**nicalin (NCLN), Equus caballus**

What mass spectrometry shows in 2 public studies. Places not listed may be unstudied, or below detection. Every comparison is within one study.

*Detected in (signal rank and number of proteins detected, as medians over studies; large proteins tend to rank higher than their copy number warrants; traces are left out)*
myofibroblasts: rank 1900 of 3200 (1 study)
right atrium: rank 2900 of 4800 (1 study)
right ventricle: rank 3000 of 4600 (1 study)